**COPS7B – COP9 signalosome complex subunit 7b in Homo sapiens (entries 1 to 204 of 614)**

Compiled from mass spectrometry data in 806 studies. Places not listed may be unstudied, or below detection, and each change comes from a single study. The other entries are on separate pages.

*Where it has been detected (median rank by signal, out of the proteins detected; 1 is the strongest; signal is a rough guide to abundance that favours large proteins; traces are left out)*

2-cell embryo: no. 290 of 6100 (1 study)
germinal vesicle oocytes: no. 350 of 6000 (1 study)
CD8+ T cell clones: no. 270 of 2800 (1 study)
interventricular septum: no. 550 of 5400 (1 study)
ascending colon: no. 380 of 2300 (1 study)
iPSC-derived podocytes: no. 500 of 3400 (1 study)
blood: no. 450 of 2200 (2 studies, 450 to 460)
blastocyst: no. 770 of 5800 (1 study)
IMR-32 cells: no. 670 of 3200 (1 study)
HBEC3-KT cells: no. 840 of 4600 (1 study)
melanoma: no. 1100 of 7400 (2 studies, 260 to 1900)
skin-derived mast cells: no. 810 of 4100 (1 study)
red blood cells: no. 430 of 840 (3 studies, 410 to 450)
cultured cancer cells: no. 1400 of 8300 (1 study)
OPM-2 cells: no. 1400 of 8100 (1 study)
oocytes: no. 720 of 1900 (1 study)
PNT1A cells: no. 1200 of 5300 (1 study)
kidney organoids: no. 1000 of 3800 (2 studies, 1000 to 1100)
HMy2.C1R cells: no. 1600 of 7700 (1 study)
pelvis bone marrow: no. 1300 of 5500 (1 study)
SK-N-BE(2)-C cells: no. 1200 of 4700 (1 study)
neural stem cells: no. 1700 of 8400 (2 studies, 1300 to 2000)
MEG-01 cells: no. 1600 of 7300 (2 studies, 1500 to 1700)
SK-N-BE(2) cells: no. 1500 of 6600 (2 studies, 840 to 2100)
mobilized peripheral blood CD34+ cells: no. 1700 of 8300 (1 study)
BT40 cells: no. 1300 of 4600 (1 study)
LX-2 cells: no. 1600 of 7300 (2 studies, 1200 to 2000)
A375R cells: no. 1400 of 5600 (1 study)
neural progenitor cells: no. 1600 of 7300 (3 studies, 1200 to 1900)
LP-1 cells: no. 1800 of 8100 (1 study)
LS180 cells: no. 2000 of 11000 (1 study)
HEL cells: no. 1500 of 5500 (1 study)
RPE1 cells: no. 1200 of 3800 (2 studies, 420 to 2100)
limbal epithelial stem cells: no. 1300 of 4100 (1 study)
EBC-1 cells: no. 1400 of 5000 (2 studies, 940 to 1900)
AMO-1 cells: no. 1500 of 5300 (1 study)
iPSC-derived neurons: no. 1700 of 6900 (5 studies, 260 to 2000)
MUTZ-3 cells: no. 1300 of 4200 (1 study)
Jurkat cells: no. 1600 of 6200 (17 studies, middle half 1200 to 1900)
ChiPS4 cells: no. 1300 of 3900 (1 study)
soleus muscle: no. 1600 of 5800 (1 study)
SUP-T1 cells: no. 1100 of 2700 (2 studies, 520 to 1700)
neurons: no. 1600 of 5800 (1 study)
medulloblastoma tumor: no. 1900 of 8300 (1 study)
prostate cancer cells: no. 1900 of 8400 (2 studies, 500 to 3400)
iPSC-derived midbrain dopaminergic neurons: no. 1800 of 6800 (2 studies, 1100 to 2400)
Ewing sarcoma cells: no. 1800 of 7300 (1 study)
JeKo-1 cells: no. 1600 of 5500 (1 study)
leukemic stem/progenitor cells: no. 1900 of 7800 (1 study)
SET-2 cells: no. 1700 of 5900 (1 study)
T2 cells: no. 1500 of 4700 (1 study)
vertebra bone marrow: no. 1600 of 5400 (1 study)
SK-MEL-147 cells: no. 2000 of 8000 (1 study)
H441 cells: no. 1900 of 7600 (3 studies, 1700 to 2400)
SIG-M5 cells: no. 1700 of 5800 (1 study)
OCI-AML3 cells: no. 1400 of 4100 (3 studies, 1000 to 2000)
OCI-AML5 cells: no. 1700 of 5900 (1 study)
induced pluripotent stem cells: no. 1900 of 7200 (17 studies, middle half 1700 to 2900)
T-REx-293 cells: no. 1900 of 7100 (2 studies, 790 to 3100)
blood platelets: no. 1500 of 4100 (1 study)
OVCAR-8 cells: no. 1800 of 6000 (3 studies, 1400 to 3300)
pancreatic stellate cells: no. 1500 of 4200 (1 study)
skull bone marrow: no. 1500 of 4300 (1 study)
medulloblastoma: no. 2000 of 7700 (2 studies, 1900 to 2200)
SH-SY5Y cells: no. 2000 of 7500 (12 studies, middle half 1800 to 2900)
Merkel cell carcinoma xenograft tumor (Homo sapiens with Mus musculus): no. 2400 of 11000 (1 study)
brainstem organoids: no. 1300 of 3000 (1 study)
teratoma: no. 1400 of 3400 (1 study)
memory T cells: no. 1800 of 5500 (1 study)
double-positive cells: no. 1800 of 5800 (1 study)
BE(2)-C cells: no. 1700 of 5400 (2 studies, 1600 to 1900)
H460 cells: no. 1900 of 6500 (1 study)
BLM cells: no. 2100 of 7700 (1 study)
Ramos cells: no. 1800 of 5500 (4 studies, 950 to 2600)
naive T cells: no. 1800 of 5400 (1 study)
ABC-1 cells: no. 1400 of 3300 (1 study)
stratum corneum: no. 1400 of 3500 (1 study)
TT cells: no. 2200 of 8100 (1 study)
iPSC-derived midbrain progenitor cells: no. 2000 of 6700 (1 study)
HMC3 cells: no. 2200 of 8100 (2 studies, 2000 to 2300)
differentiated neural progenitor cells: no. 1900 of 5900 (1 study)
NB1 cells: no. 2200 of 8300 (2 studies)
endometrium: no. 1500 of 4000 (1 study)
testis: no. 1900 of 5700 (1 study)
A2780 cells: no. 2100 of 7300 (3 studies, 1600 to 2800)
Flp-In T-REx 293 cells: no. 2300 of 8300 (1 study)
HEL92.1.7 cells: no. 1900 of 5800 (1 study)
THP-1 cells: no. 1900 of 6000 (11 studies, middle half 1600 to 2800)
IMR-90 cells: no. 2200 of 7500 (1 study)
pancreatic duct-like organoids: no. 1800 of 5200 (2 studies, 1100 to 2500)
HL-60 cells: no. 1800 of 4800 (4 studies, 1000 to 2400)
EOL-1 cells: no. 1900 of 5900 (1 study)
iPSC-derived cortical neurons: no. 1900 of 5500 (2 studies, 1700 to 2100)
PLB-985 cells: no. 2000 of 5900 (1 study)
A549-ACE2 cells (Homo sapiens with Severe acute respiratory syndrome coronavirus 2): no. 1900 of 5700 (3 studies, 1500 to 3800)
QBI-293 cells: no. 2100 of 7000 (1 study)
bone marrow mesenchymal progenitor cells: no. 1500 of 3500 (1 study)
sperm: no. 1700 of 4500 (6 studies, 1100 to 2400)
MM.1S cells: no. 2000 of 5900 (7 studies, 510 to 3400)
iPSC-derived dopaminergic neurons: no. 2400 of 8800 (1 study)
MKL-1 cells (Homo sapiens with Merkel cell polyomavirus): no. 1600 of 3900 (1 study)
MOLT-4 cells: no. 2000 of 5600 (2 studies, 1900 to 2100)
peripheral blood leukocytes: no. 1700 of 4100 (1 study)
HPAF-II cells: no. 1200 of 1900 (1 study)
neuroblastoma cells: no. 1100 of 1600 (1 study)
SKM-1 cells: no. 2100 of 6000 (1 study)
T cells: no. 1700 of 4200 (6 studies, 960 to 2600)
A549-ACE2 cells: no. 2000 of 5700 (3 studies, 1500 to 3400)
SNU-387 cells: no. 2100 of 6300 (2 studies, 1500 to 2700)
conventional CD4+ T cells: no. 1500 of 3000 (1 study)
HEK293 Flp-In cells: no. 2500 of 8400 (1 study)
anterior lens capsule: no. 2000 of 5500 (1 study)
Mono-Mac-6 cells: no. 2100 of 6000 (1 study)
induced regulatory T cells: no. 1600 of 3500 (1 study)
KM12L4a cells: no. 2000 of 5600 (1 study)
HEK293T cells: no. 2100 of 5800 (35 studies, middle half 1600 to 2900)
cerebral organoids: no. 2100 of 6100 (7 studies, 1400 to 3200)
UM-UC-3 cells: no. 1500 of 3100 (1 study)
embryonic stem cells: no. 2300 of 7200 (5 studies, 1700 to 4200)
stem cell-derived cerebral organoids: no. 2000 of 5600 (1 study)
Huh7 xenograft tumor (Homo sapiens with Mus musculus): no. 1800 of 4400 (1 study)
ML-2 cells: no. 2100 of 5800 (1 study)
lymphoma cell lines: no. 2600 of 9100 (1 study)
iPSC-derived astrocytes (Homo sapiens with JC polyomavirus): no. 2400 of 7600 (1 study)
COR-L24 cells: no. 2600 of 8500 (1 study)
CD34+ hematopoietic stem/progenitor cells: no. 2300 of 7000 (1 study)
CD4+ T cells: no. 2400 of 7700 (3 studies, 1800 to 5000)
RKO cells: no. 2200 of 6500 (6 studies, 1400 to 3900)
SK-MEL-28 cells: no. 2900 of 11000 (1 study)
AC16 cells: no. 2300 of 6500 (2 studies, 2100 to 2400)
MV4-11 cells: no. 2200 of 6300 (6 studies, 1200 to 2500)
HLE-B3 cells: no. 1900 of 4600 (1 study)
telencephalic organoids: no. 2200 of 5900 (1 study)
hepatic progenitor cells: no. 1600 of 3400 (1 study)
1321N1 cells: no. 3000 of 11000 (1 study)
peripheral blood AML blasts: no. 2100 of 5500 (1 study)
22Rv1 cells: no. 2100 of 5600 (6 studies, 960 to 3400)
brain endothelial cells: no. 2600 of 8500 (1 study)
regulatory T cells: no. 1600 of 3100 (1 study)
kidney endothelial cells: no. 2600 of 8500 (1 study)
blood outgrowth endothelial cells: no. 2600 of 8300 (1 study)
HEK293 cells: no. 2300 of 6500 (40 studies, middle half 1900 to 2900)
143B cells: no. 1900 of 4500 (1 study)
KG-1 cells: no. 2200 of 6000 (1 study)
CD3+ T cells: no. 1600 of 3100 (1 study)
KG-1a cells: no. 2200 of 6000 (1 study)
SNU-C5 cells (Homo sapiens with Escherichia coli): no. 2700 of 9100 (1 study)
SK-N-BE(2) cells (Homo sapiens with Human alphaherpesvirus 3): no. 2200 of 5600 (1 study)
induced hepatocytes: no. 2200 of 5900 (1 study)
patient-derived tumoroids: no. 2300 of 6600 (1 study)
cortical organoids: no. 2000 of 4800 (5 studies, 780 to 2200)
neural stem cell spheroids: no. 1500 of 2600 (1 study)
mammary xenograft tumor (Homo sapiens with Mus musculus): no. 2600 of 8100 (1 study)
HSMM-C3 cells: no. 1900 of 4100 (1 study)
prostate cancer organoids: no. 2400 of 7100 (1 study)
lung endothelial cells: no. 2700 of 8500 (1 study)
PL-21 cells: no. 2200 of 5700 (1 study)
Ishikawa cells: no. 2400 of 6800 (1 study)
peripheral blood leukemia cells: no. 2200 of 5600 (3 studies, 1800 to 2300)
OCI-AML2 cells: no. 2100 of 5200 (2 studies, 2100 to 2200)
lentoid bodies: no. 2700 of 8700 (1 study)
CD34+ bone marrow cells: no. 1900 of 4100 (1 study)
imBMEP-A cells: no. 1700 of 3500 (1 study)
U251 cells: no. 2400 of 6600 (2 studies, 1900 to 2900)
SW620 cells: no. 2400 of 6500 (5 studies, 1500 to 3600)
cardiac endothelial cells: no. 2700 of 8400 (1 study)
T-ALL cells: no. 2500 of 7500 (1 study)
bone marrow stromal stem cells: no. 1800 of 3700 (1 study)
A431 cells: no. 2300 of 6200 (2 studies, 1700 to 3000)
SNU-C5 cells: no. 2600 of 8000 (1 study)
WaGa cells (Homo sapiens with Merkel cell polyomavirus): no. 1900 of 4200 (1 study)
CHME3 cells: no. 1800 of 3800 (1 study)
hematopoietic stem cells: no. 1700 of 3500 (1 study)
SW48 cells: no. 1700 of 3400 (1 study)
HepAD38 cells: no. 2000 of 4400 (1 study)
HPAC cells: no. 2300 of 6100 (1 study)
activated CD4+ T cells: no. 1700 of 3400 (1 study)
stem cell-derived islets: no. 2000 of 4700 (1 study)
liver endothelial cells: no. 2700 of 8400 (1 study)
umbilical vein endothelial cells: no. 2300 of 5900 (3 studies, 2200 to 3300)
AML cells: no. 2300 of 5800 (4 studies, 1700 to 3900)
trophectoderm-like cells: no. 2800 of 8600 (1 study)
K562 cells: no. 2300 of 6200 (18 studies, middle half 1800 to 3600)
MM6 cells: no. 2300 of 5900 (1 study)
aortic endothelial cells: no. 2800 of 8600 (1 study)
UT-7 cells: no. 2300 of 5900 (1 study)
LS174T cells: no. 2300 of 6000 (1 study)
VCaP cells: no. 2400 of 6300 (2 studies, 2300 to 2500)
LOUCY cells: no. 1800 of 3600 (1 study)
bone marrow plasma cells: no. 2100 of 4900 (2 studies, 1600 to 2700)
AC16 cells (Homo sapiens with Severe acute respiratory syndrome coronavirus 2): no. 2000 of 4400 (1 study)
hTERT RPE-1 cells: no. 2700 of 7800 (2 studies, 2400 to 2900)
SK-N-SH cells (Homo sapiens with Severe acute respiratory syndrome coronavirus 2): no. 2100 of 4600 (1 study)
Expi293F cells: no. 1800 of 3400 (1 study)
A549 cells (Homo sapiens with Human adenovirus C serotype 5): no. 2300 of 5600 (1 study)
U1 cells (Homo sapiens with Human immunodeficiency virus 1): no. 2500 of 6400 (1 study)
RS4;11 cells: no. 2300 of 5800 (1 study)
NB4 cells: no. 2200 of 4900 (2 studies, 1600 to 2700)
Panc 10.05 cells: no. 2300 of 5500 (1 study)
dermal lymphatic endothelial cells: no. 2100 of 4600 (1 study)
293T cells (Homo sapiens with Severe acute respiratory syndrome coronavirus 2): no. 2700 of 7600 (1 study)
293T cells: no. 2700 of 7600 (1 study)
RH36 cells: no. 2000 of 4300 (1 study)
T24 cells: no. 2700 of 7700 (2 studies, 2600 to 2800)